CCB1 Protein COFACTOR ASSEMBLY OF COMPLEX C SUBUNIT B CCB1, chloroplastic, Arabidopsis thaliana [Q9LSE4]

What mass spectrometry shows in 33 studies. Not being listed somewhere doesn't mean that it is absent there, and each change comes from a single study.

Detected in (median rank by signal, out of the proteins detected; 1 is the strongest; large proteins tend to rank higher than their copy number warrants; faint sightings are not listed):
• rosette [#1700 of 4600 (2 studies, 1700 to 1800)]
• seedling [#1700 of 4500 (10 studies, middle half 1500 to 2400)]
• shoot [#1700 of 4100 (4 studies, 990 to 3100)]
• leaf [#1400 of 2900 (6 studies, 1000 to 2000)]
• seedling (Arabidopsis thaliana with Actinacidiphila cocklensis) [#1600 of 2400 (1 study)]
• seedling (Arabidopsis thaliana with Actinacidiphila bryophytorum) [#1600 of 2400 (1 study)]
• leaf epidermis [#2200 of 3700 (1 study)]
• leaf epidermis (Arabidopsis thaliana with Fusarium graminearum) [#2300 of 3600 (1 study)]
• whole plant [#2900 of 5600 (4 studies, 1700 to 5800)]
• seed [#4900 of 7800 (1 study)]

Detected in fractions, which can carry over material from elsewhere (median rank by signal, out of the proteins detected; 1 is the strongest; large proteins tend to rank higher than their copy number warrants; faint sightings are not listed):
• chloroplasts [#160 of 3700 (1 study)]
• shoot, thylakoids [#230 of 2600 (1 study)]
• leaf, thylakoid BN-PAGE band 3 [#100 of 380 (1 study)]
• leaf, thylakoid BN-PAGE band 2 [#110 of 440 (1 study)]
• leaf, thylakoid BN-PAGE band 1 [#120 of 460 (1 study)]
• leaf, thylakoid membranes [#220 of 1100 (3 studies, 160 to 240)]

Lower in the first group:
• lincomycin vs untreated, in Col-0, in 6-day-old Arabidopsis thaliana Col-0 seedlings: quantified only in Col-0 control (n=3)
• lincomycin vs untreated, in gun1-102 mutant, in 6-day-old Arabidopsis thaliana gun1-102 mutant seedlings: 3.6x (n=3)
• carbon starvation vs control with carbon, in Arabidopsis thaliana Col-0 plants: 2.7x (n=4)
• nitrogen starvation vs control with nitrogen, in Arabidopsis thaliana Col-0 plants: 4.9x (n=4)
• carbon starvation vs control with carbon, in atg7 knockout, in Arabidopsis thaliana plants: 2.1x (n=4)

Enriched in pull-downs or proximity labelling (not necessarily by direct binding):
• SWP73B-YFP pull-down vs YFP-only control, in anti-GFP pull-downs from three-week-old Arabidopsis thaliana plants: 3.5x (n=6)